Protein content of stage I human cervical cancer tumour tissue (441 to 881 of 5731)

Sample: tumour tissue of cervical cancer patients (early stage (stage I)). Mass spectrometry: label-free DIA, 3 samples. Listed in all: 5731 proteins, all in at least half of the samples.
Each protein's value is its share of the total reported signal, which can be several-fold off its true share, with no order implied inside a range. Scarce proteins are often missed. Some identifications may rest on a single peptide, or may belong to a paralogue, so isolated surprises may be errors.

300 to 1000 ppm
  BGN, Biglycan
  CBX3, Chromobox protein homolog 3
  COL14A1, Collagen alpha-1(XIV) chain
  PSMA6, Proteasome subunit alpha type-6
  RPL17, Large ribosomal subunit protein uL22
  RPL6, Large ribosomal subunit protein eL6
  RPS3A, Small ribosomal subunit protein eS1
  SRSF7, Serine/arginine-rich splicing factor 7

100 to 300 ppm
  ABCE1, ATP-binding cassette sub-family E member 1
  ABRACL, Costars family protein ABRACL
  ACLY, ATP-citrate synthase
  ADH7, All-trans-retinol dehydrogenase [NAD(+)] ADH7
  ADIRF, Adipogenesis regulatory factor
  AGL, Glycogen debranching enzyme
  AHSG, Alpha-2-HS-glycoprotein
  AK1, Adenylate kinase isoenzyme 1
  AK2, Adenylate kinase 2, mitochondrial
  ALDH1A1, Aldehyde dehydrogenase 1A1
  ALDH1A2, Retinal dehydrogenase 2
  ALDH2, Aldehyde dehydrogenase, mitochondrial
  ALDH7A1, Alpha-aminoadipic semialdehyde dehydrogenase
  ALDH9A1, 4-trimethylaminobutyraldehyde dehydrogenase
  ANPEP, Aminopeptidase N
  ANXA3, Annexin A3
  ANXA8L1, Annexin A8-like protein 1
  AP2A2, AP-2 complex subunit alpha-2
  AP2B1, AP-2 complex subunit beta
  APCS, Serum amyloid P-component
  APMAP, Adipocyte plasma membrane-associated protein
  APOB, Apolipoprotein B-100
  APOC1, Apolipoprotein C-I
  APOC3, Apolipoprotein C-III
  APRT, Adenine phosphoribosyltransferase
  ARCN1, Coatomer subunit delta
  ARID1A, AT-rich interactive domain-containing protein 1A
  ARL2, ADP-ribosylation factor-like protein 2
  ARL6IP5, PRA1 family protein 3
  ARL8A, ADP-ribosylation factor-like protein 8A
  ARPC3, Actin-related protein 2/3 complex subunit 3
  ARPC5, Actin-related protein 2/3 complex subunit 5
  ASRGL1, Isoaspartyl peptidase/L-asparaginase
  ATP1B3, Sodium/potassium-transporting ATPase subunit beta-3
  ATP2A2, Sarcoplasmic/endoplasmic reticulum calcium ATPase 2
  ATP5F1C, ATP synthase F(1) complex subunit gamma, mitochondrial
  ATP5MG, ATP synthase F(0) complex subunit g, mitochondrial
  ATP5MK, ATP synthase F(0) complex subunit k, mitochondrial
  ATP5PB, ATP synthase peripheral stalk subunit b, mitochondrial
  ATP5PF, ATP synthase peripheral stalk subunit F6, mitochondrial
  ATP5PO, ATP synthase peripheral stalk subunit OSCP, mitochondrial
  ATP6V1G1, V-type proton ATPase subunit G 1
  ATXN2, Ataxin-2
  BANF1, Barrier-to-autointegration factor
  BCAP31, B-cell receptor-associated protein 31
  BCAT2, Branched-chain-amino-acid aminotransferase, mitochondrial
  BLVRA, Biliverdin reductase A
  BRCC3, Lys-63-specific deubiquitinase BRCC36
  BSG, Basigin
  C4A, Complement C4-A
  C9, Complement component C9
  CA1, Carbonic anhydrase 1
  CACYBP, Calcyclin-binding protein
  CALD1, Caldesmon
  CALU, Calumenin
  CAPN2, Calpain-2 catalytic subunit
  CAPNS1, Calpain small subunit 1
  CAPS, Calcyphosin
  CAPZA2, F-actin-capping protein subunit alpha-2
  CARHSP1, Calcium-regulated heat-stable protein 1
  CAVIN1, Caveolae-associated protein 1
  CAVIN3, Caveolae-associated protein 3
  CBX1, Chromobox protein homolog 1
  CCT2, T-complex protein 1 subunit beta
  CCT4, T-complex protein 1 subunit delta
  CCT5, T-complex protein 1 subunit epsilon
  CCT7, T-complex protein 1 subunit eta
  CD44, CD44 antigen
  CD47, Leukocyte surface antigen CD47
  CD59, CD59 glycoprotein
  CD74, HLA class II histocompatibility antigen gamma chain
  CD81, CD81 antigen
  CDC37, Hsp90 co-chaperone Cdc37
  CDH1, Cadherin-1
  CFH, Complement factor H
  CHD4, Chromodomain-helicase-DNA-binding protein 4
  CKMT1A, Creatine kinase U-type, mitochondrial
  CLTA, Clathrin light chain A
  CLU, Clusterin
  CMPK1, UMP-CMP kinase
  CNN1, Calponin-1
  CNN2, Calponin-2
  CNN3, Calponin-3
  COL12A1, Collagen alpha-1(XII) chain
  COL18A1, Collagen alpha-1(XVIII) chain
  COL6A1, Collagen alpha-1(VI) chain
  COL6A2, Collagen alpha-2(VI) chain
  COPA, Coatomer subunit alpha
  COPB2, Coatomer subunit beta'
  CORO1A, Coronin-1A
  CORO1C, Coronin-1C
  COX5A, Cytochrome c oxidase subunit 5A, mitochondrial
  COX6C, Cytochrome c oxidase subunit 6C
  COX7C, Cytochrome c oxidase subunit 7C, mitochondrial
  CRABP2, Cellular retinoic acid-binding protein 2
  CRYZ, Quinone oxidoreductase
  CSE1L, Exportin-2
  CSTA, Cystatin-A
  CTNNA1, Catenin alpha-1
  CTNND1, Catenin delta-1
  CTPS1, CTP synthase 1
  CTSG, Cathepsin G
  CTTN, Src substrate cortactin
  CUTA, Protein CutA
  DARS1, Aspartate--tRNA ligase, cytoplasmic
  DBI, Acyl-CoA-binding protein
  DDOST, Dolichyl-diphosphooligosaccharide--protein glycosyltransferase 48 kDa subunit
  DDX1, ATP-dependent RNA helicase DDX1
  DDX17, Probable ATP-dependent RNA helicase DDX17
  DDX5, Probable ATP-dependent RNA helicase DDX5
  DECR1, 2,4-dienoyl-CoA reductase [(3E)-enoyl-CoA-producing], mitochondrial
  DEK, Protein DEK
  DHX9, ATP-dependent RNA helicase A
  DPT, Dermatopontin
  DPYSL2, Dihydropyrimidinase-related protein 2
  DPYSL3, Dihydropyrimidinase-related protein 3
  DSP, Desmoplakin
  DUT, Deoxyuridine 5'-triphosphate nucleotidohydrolase, mitochondrial
  DYNLL1, Dynein light chain 1, cytoplasmic
  EHD4, EH domain-containing protein 4
  EIF2S3, Eukaryotic translation initiation factor 2 subunit 3
  EIF4H, Eukaryotic translation initiation factor 4H
  EIF6, Eukaryotic translation initiation factor 6
  ELANE, Neutrophil elastase
  ELAPOR1, Endosome/lysosome-associated apoptosis and autophagy regulator 1
  ENSA, Alpha-endosulfine
  ENSG00000114115
  ENSG00000124208
  ENSG00000131018
  ENSG00000153113
  ENSG00000173039
  ENSG00000176014
  ENSG00000205754
  ENSG00000255071
  ENSG00000284292
  EPHX1, Epoxide hydrolase 1
  ERAP1, Endoplasmic reticulum aminopeptidase 1
  ERAP2, Endoplasmic reticulum aminopeptidase 2
  ERMP1, Endoplasmic reticulum metallopeptidase 1
  ERO1A, ERO1-like protein alpha
  ERP29, Endoplasmic reticulum resident protein 29
  ETFA, Electron transfer flavoprotein subunit alpha, mitochondrial
  F11R, Junctional adhesion molecule A
  F13A1, Coagulation factor XIII A chain
  FABP4, Fatty acid-binding protein, adipocyte
  FARP1, FERM, ARHGEF and pleckstrin domain-containing protein 1
  FASN, Fatty acid synthase
  FAU, Ubiquitin-like FUBI-ribosomal protein eS30 fusion protein
  FDPS, Farnesyl pyrophosphate synthase
  FH, Fumarate hydratase, mitochondrial
  FHL1, Four and a half LIM domains protein 1
  FKBP3, Peptidyl-prolyl cis-trans isomerase FKBP3
  FKBP4, Peptidyl-prolyl cis-trans isomerase FKBP4
  FLNB, Filamin-B
  FSCN1, Fascin
  FXN, Frataxin, mitochondrial
  FXYD3, FXYD domain-containing ion transport regulator 3
  GARS1, Glycine--tRNA ligase
  GCN1, Stalled ribosome sensor GCN1
  GDI1, Rab GDP dissociation inhibitor alpha
  GLO1, Lactoylglutathione lyase
  GLOD4, Glyoxalase domain-containing protein 4
  GLRX, Glutaredoxin-1
  GLUD1, Glutamate dehydrogenase 1, mitochondrial
  GLUL, Glutamine synthetase
  GNAI1, Guanine nucleotide-binding protein G(i) subunit alpha-1
  GNAI2, Guanine nucleotide-binding protein G(i) subunit alpha-2
  GNB1, Guanine nucleotide-binding protein G(I)/G(S)/G(T) subunit beta-1
  GNB2, Guanine nucleotide-binding protein G(I)/G(S)/G(T) subunit beta-2
  GNG12, Guanine nucleotide-binding protein G(I)/G(S)/G(O) subunit gamma-12
  GOT1, Aspartate aminotransferase, cytoplasmic
  GRHPR, Glyoxylate reductase/hydroxypyruvate reductase
  GRIPAP1, GRIP1-associated protein 1
  GSR, Glutathione reductase, mitochondrial
  GSTK1, Glutathione S-transferase kappa 1
  GSTM2, Glutathione S-transferase Mu 2
  GTF2I, General transcription factor II-I
  GTF3C4, General transcription factor 3C polypeptide 4
  H1-0, Histone H1.0
  H2AC21, Histone H2A type 2-B
  H2AZ1/H2AZ2, Histone H2A.Z
  HADH, Hydroxyacyl-coenzyme A dehydrogenase, mitochondrial
  HADHB, Trifunctional enzyme subunit beta, mitochondrial
  HDAC1, Histone deacetylase 1
  HDLBP, Vigilin
  HINT1, Adenosine 5'-monophosphoramidase HINT1
  HLA-B, HLA class I histocompatibility antigen, B alpha chain
  HLA-DPA1, HLA class II histocompatibility antigen, DP alpha 1 chain
  HMGA1, High mobility group protein HMG-I/HMG-Y
  HMGB2, High mobility group protein B2
  HMGN3/HMGN2, High mobility group nucleosome-binding domain-containing protein 3
  HNRNPA0, Heterogeneous nuclear ribonucleoprotein A0
  HNRNPDL, Heterogeneous nuclear ribonucleoprotein D-like
  HNRNPF, Heterogeneous nuclear ribonucleoprotein F
  HSD17B10, 3-hydroxyacyl-CoA dehydrogenase type-2
  HSD17B4, Peroxisomal multifunctional enzyme type 2
  HSPA2, Heat shock-related 70 kDa protein 2
  HSPA4, Heat shock 70 kDa protein 4
  HSPB6, Heat shock protein beta-6
  HSPG2, Basement membrane-specific heparan sulfate proteoglycan core protein
  IER3IP1, Immediate early response 3-interacting protein 1
  IFI16, Gamma-interferon-inducible protein 16
  IGHM, Immunoglobulin heavy constant mu
  IGHV3-7, Immunoglobulin heavy variable 3-7
  IGKV3-15, Immunoglobulin kappa variable 3-15
  IGKV3-20, Immunoglobulin kappa variable 3-20
  IGKV4-1, Immunoglobulin kappa variable 4-1
  IGLV2-11, Immunoglobulin lambda variable 2-11
  ISG15, Ubiquitin-like protein ISG15
  ISOC1, Isochorismatase domain-containing protein 1
  ITGA5, Integrin alpha-5
  ITGB1, Integrin beta-1
  ITIH1, Inter-alpha-trypsin inhibitor heavy chain H1
  ITIH2, Inter-alpha-trypsin inhibitor heavy chain H2
  JPT1, Jupiter microtubule associated homolog 1
  KHDRBS1, KH domain-containing, RNA-binding, signal transduction-associated protein 1
  KPNB1, Importin subunit beta-1
  KRT1, Keratin, type II cytoskeletal 1
  KRT80, Keratin, type II cytoskeletal 80
  L2HGDH, L-2-hydroxyglutarate dehydrogenase, mitochondrial
  LAMP1, Lysosome-associated membrane glycoprotein 1
  LAP3, Cytosol aminopeptidase
  LCN2, Neutrophil gelatinase-associated lipocalin
  LGALS3BP, Galectin-3-binding protein
  LHPP, Phospholysine phosphohistidine inorganic pyrophosphate phosphatase
  LMAN1, Protein ERGIC-53
  LMAN2, Vesicular integral-membrane protein VIP36
  LMNB2, Lamin-B2
  LPP, Lipoma-preferred partner
  LRRFIP2, Leucine-rich repeat flightless-interacting protein 2
  LSM3, U6 snRNA-associated Sm-like protein LSm3
  LTA4H, Leukotriene A-4 hydrolase
  LY6D, Lymphocyte antigen 6D
  MAGOHB, Protein mago nashi homolog 2
  MAN2C1, Alpha-mannosidase 2C1
  MANF, Mesencephalic astrocyte-derived neurotrophic factor
  MAPK1IP1L, MAPK-interacting and spindle-stabilizing protein-like
  MAT2A, S-adenosylmethionine synthase isoform type-2
  MATR3, Matrin-3
  MCM2, DNA replication licensing factor MCM2
  MCM3, DNA replication licensing factor MCM3
  MCM7, DNA replication licensing factor MCM7
  MGST2, Microsomal glutathione S-transferase 2
  MGST3, Glutathione S-transferase 3, mitochondrial
  MOGS, Mannosyl-oligosaccharide glucosidase
  MT1X, Metallothionein-1X
  MTHFD1, C-1-tetrahydrofolate synthase, cytoplasmic
  MTPN, Myotrophin
  MX1, Interferon-induced GTP-binding protein Mx1
  MYDGF, Myeloid-derived growth factor
  MYL12A/MYL12B, Myosin regulatory light chain 12A
  MYO1C, Unconventional myosin-Ic
  MZB1, Marginal zone B- and B1-cell-specific protein
  NACAD, NAC-alpha domain-containing protein 1
  NAGK, N-acetyl-D-glucosamine kinase
  NAMPT, Nicotinamide phosphoribosyltransferase
  NAP1L4, Nucleosome assembly protein 1-like 4
  NARS1, Asparagine--tRNA ligase, cytoplasmic
  NASP, Nuclear autoantigenic sperm protein
  NDUFA4, Cytochrome c oxidase subunit NDUFA4
  NDUFS2, NADH dehydrogenase [ubiquinone] iron-sulfur protein 2, mitochondrial
  NDUFS3, NADH dehydrogenase [ubiquinone] iron-sulfur protein 3, mitochondrial
  NDUFV2, NADH dehydrogenase [ubiquinone] flavoprotein 2, mitochondrial
  NHERF1, Na(+)/H(+) exchange regulatory cofactor NHE-RF1
  NIBAN2, Protein Niban 2
  NIPBL, Nipped-B-like protein
  NOP58, Nucleolar protein 58
  NPC2, NPC intracellular cholesterol transporter 2
  NSFL1C, NSFL1 cofactor p47
  NUGGC, Nuclear GTPase SLIP-GC
  NUTF2, Nuclear transport factor 2
  OLA1, Obg-like ATPase 1
  PABPC1, Polyadenylate-binding protein 1
  PAICS, Bifunctional phosphoribosylaminoimidazole carboxylase/phosphoribosylaminoimidazole succinocarboxamide synthetase
  PARP1, Poly [ADP-ribose] polymerase 1
  PDLIM1, PDZ and LIM domain protein 1
  PDLIM7, PDZ and LIM domain protein 7
  PDXK, Pyridoxal kinase
  PGM1, Phosphoglucomutase-1
  PGM2, Phosphopentomutase
  PGRMC1, Membrane-associated progesterone receptor component 1
  PHB2, Prohibitin-2
  PHF6, PHD finger protein 6
  PHGDH, D-3-phosphoglycerate dehydrogenase
  PKP1, Plakophilin-1
  PML, Protein PML
  POLR2E, DNA-directed RNA polymerases I, II, and III subunit RPABC1
  POSTN, Periostin
  PPIAL4G, Peptidyl-prolyl cis-trans isomerase A-like 4G
  PPIL3, Peptidyl-prolyl cis-trans isomerase-like 3
  PPP2R1A, Serine/threonine-protein phosphatase 2A 65 kDa regulatory subunit A alpha isoform
  PRKDC, DNA-dependent protein kinase catalytic subunit
  PRMT1, Protein arginine N-methyltransferase 1
  PRPF19, Pre-mRNA-processing factor 19
  PRPS1, Ribose-phosphate pyrophosphokinase 1
  PSMA1, Proteasome subunit alpha type-1
  PSMA2, Proteasome subunit alpha type-2
  PSMA4, Proteasome subunit alpha type-4
  PSMA5, Proteasome subunit alpha type-5
  PSMA7, Proteasome subunit alpha type-7
  PSMB2, Proteasome subunit beta type-2
  PSMB9, Proteasome subunit beta type-9
  PSMD11, 26S proteasome non-ATPase regulatory subunit 11
  PTBP1, Polypyrimidine tract-binding protein 1
  PTGES3, Prostaglandin E synthase 3
  PTGR2, Prostaglandin reductase 2
  PTPA, Serine/threonine-protein phosphatase 2A activator
  PTPRF, Receptor-type tyrosine-protein phosphatase F
  PUF60, Poly(U)-binding-splicing factor PUF60
  PYGB, Glycogen phosphorylase, brain form
  QDPR, Dihydropteridine reductase
  RAB10, Ras-related protein Rab-10
  RAB14, Ras-related protein Rab-14
  RAB2A, Ras-related protein Rab-2A
  RAB5C, Ras-related protein Rab-5C
  RAC2, Ras-related C3 botulinum toxin substrate 2
  RAD23B, UV excision repair protein RAD23 homolog B
  RBM12, RNA-binding protein 12
  RCC2, Protein RCC2
  RCN1, Reticulocalbin-1
  RHOA, Transforming protein RhoA
  RNPEP, Aminopeptidase B
  RPL10, Large ribosomal subunit protein uL16
  RPL10A, Large ribosomal subunit protein uL1
  RPL18, Large ribosomal subunit protein eL18
  RPL19, Large ribosomal subunit protein eL19
  RPL23A, Large ribosomal subunit protein uL23
  RPL24, Large ribosomal subunit protein eL24
  RPL28, Large ribosomal subunit protein eL28
  RPL32, Large ribosomal subunit protein eL32
  RPL35, Large ribosomal subunit protein uL29
  RPL36, Large ribosomal subunit protein eL36
  RPL37A, Large ribosomal subunit protein eL43
  RPL38, Large ribosomal subunit protein eL38
  RPL4, Large ribosomal subunit protein uL4
  RPL5, Large ribosomal subunit protein uL18
  RPL9, Large ribosomal subunit protein uL6
  RPN2, Dolichyl-diphosphooligosaccharide--protein glycosyltransferase subunit 2
  RPS11, Small ribosomal subunit protein uS17
  RPS17, Small ribosomal subunit protein eS17
  RPS20, Small ribosomal subunit protein uS10
  RPS21, Small ribosomal subunit protein eS21
  RPS24, Small ribosomal subunit protein eS24
  RPS26, Small ribosomal subunit protein eS26
  RPS27L, Ribosomal protein eS27-like
  RPS28, Small ribosomal subunit protein eS28
  RPS4X, Small ribosomal subunit protein eS4, X isoform
  RPS7, Small ribosomal subunit protein eS7
  RPS8, Small ribosomal subunit protein eS8
  RRBP1, Ribosome-binding protein 1
  RTCB, RNA-splicing ligase RtcB homolog
  RTRAF, RNA transcription, translation and transport factor protein
  S100A14, Protein S100-A14
  S100A16, Protein S100-A16
  SAMHD1, Deoxynucleoside triphosphate triphosphohydrolase SAMHD1
  SAR1B, Small COPII coat GTPase SAR1B
  SARNP, SAP domain-containing ribonucleoprotein
  SCP2, Sterol carrier protein 2
  SDC1, Syndecan-1
  SDHA, Succinate dehydrogenase [ubiquinone] flavoprotein subunit, mitochondrial
  SEC13, Protein SEC13 homolog
  SEC22B, Vesicle-trafficking protein SEC22b
  SEC61B, Protein transport protein Sec61 subunit beta
  SEC61G, Protein transport protein Sec61 subunit gamma
  SELENBP1, Methanethiol oxidase
  SEPTIN2, Septin-2
  SEPTIN7, Septin-7
  SEPTIN9, Septin-9
  SERBP1, SERPINE1 mRNA-binding protein 1
  SERPINA3, Alpha-1-antichymotrypsin
  SERPINB6, Serpin B6
  SERPINC1, Antithrombin-III
  SERPINF1, Pigment epithelium-derived factor
  SERPING1, Plasma protease C1 inhibitor
  SF3B2, Splicing factor 3B subunit 2
  SH3BGRL, Adapter SH3BGRL
  SHFL, Shiftless antiviral inhibitor of ribosomal frameshifting protein
  SKP1, S-phase kinase-associated protein 1
  SLC25A11, Mitochondrial 2-oxoglutarate/malate carrier protein
  SLPI, Antileukoproteinase
  SNRNP200, U5 small nuclear ribonucleoprotein 200 kDa helicase
  SNRNP70, U1 small nuclear ribonucleoprotein 70 kDa
  SNRPA1, U2 small nuclear ribonucleoprotein A'
  SNRPC, U1 small nuclear ribonucleoprotein C
  SNRPD2, Small nuclear ribonucleoprotein Sm D2
  SNRPG, Small nuclear ribonucleoprotein G
  SNRPN/SNRPB, Small nuclear ribonucleoprotein-associated protein N
  SORD, Sorbitol dehydrogenase
  SPRR2A, Small proline-rich protein 2A
  SPRR2F, Small proline-rich protein 2F
  SPRR3, Small proline-rich protein 3
  SPTBN1, Spectrin beta chain, non-erythrocytic 1
  SPTLC2, Serine palmitoyltransferase 2
  SRP9, Signal recognition particle 9 kDa protein
  SRSF6, Serine/arginine-rich splicing factor 6
  SSR4, Translocon-associated protein subunit delta
  STXBP5, Syntaxin-binding protein 5
  SYNCRIP, Heterogeneous nuclear ribonucleoprotein Q
  SYNE3, Nesprin-3
  SYPL1, Synaptophysin-like protein 1
  TACSTD2, Tumor-associated calcium signal transducer 2
  TAF15, TATA-binding protein-associated factor 2N
  TAP1, Antigen peptide transporter 1
  TAPBP, Tapasin
  TARS1, Threonine--tRNA ligase 1, cytoplasmic
  TBCA, Tubulin-specific chaperone A
  TCP1, T-complex protein 1 subunit alpha
  TGFBI, Transforming growth factor-beta-induced protein ig-h3
  THY1, Thy-1 membrane glycoprotein
  TIMM23, Mitochondrial import inner membrane translocase subunit Tim23
  TMA7B/TMA7, Translation machinery-associated protein 7B
  TMED10, Transmembrane emp24 domain-containing protein 10
  TMEM109, Voltage-gated monoatomic cation channel TMEM109
  TMT1A, Thiol S-methyltransferase TMT1A
  TNC, Tenascin
  TPM1, Tropomyosin alpha-1 chain
  TUBAL3, Tubulin alpha chain-like 3
  TXNL1, Thioredoxin-like protein 1
  U2AF2, Splicing factor U2AF 65 kDa subunit
  UBE2D3, Ubiquitin-conjugating enzyme E2 D3
  UBE2I, SUMO-conjugating enzyme UBC9
  UBE2L3, Ubiquitin-conjugating enzyme E2 L3
  UFM1, Ubiquitin-fold modifier 1
  UGP2, UTP--glucose-1-phosphate uridylyltransferase
  UQCRC1, Cytochrome b-c1 complex subunit 1, mitochondrial
  UQCRC2, Cytochrome b-c1 complex subunit 2, mitochondrial
  VAPA, Vesicle-associated membrane protein-associated protein A
  VAT1, Synaptic vesicle membrane protein VAT-1 homolog
  VPS26A, Vacuolar protein sorting-associated protein 26A
  WDR1, WD repeat-containing protein 1
  WFDC2, WAP four-disulfide core domain protein 2
  YKT6, Synaptobrevin homolog YKT6
  ZYX, Zyxin